Sus scrofa Coronin (CORO6)

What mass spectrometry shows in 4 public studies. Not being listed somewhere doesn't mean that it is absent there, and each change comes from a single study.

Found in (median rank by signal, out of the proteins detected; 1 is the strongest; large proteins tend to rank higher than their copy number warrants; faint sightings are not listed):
• skeletal muscle [#730 of 3000 (1 study)]
• heart [#1200 of 2400 (1 study)]
• longissimus dorsi muscle [#1900 of 5100 (1 study)]
• heart left ventricle [#1800 of 3500 (1 study)]

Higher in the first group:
• 6 months vs 0 months old, large-body Lijiang pigs — longissimus dorsi muscle of large-body Lijiang pigs — 2.5-fold (n=3)
• 6 months vs 0 months old, small-body Lijiang pigs — longissimus dorsi muscle of small-body Lijiang pigs — 3.1-fold (n=3)

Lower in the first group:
• Duchenne muscular dystrophy model (DMD exon 52 deletion) vs wild type — skeletal muscle (tibialis cranialis) of 3.5-month-old pigs — 1.5-fold (n=3)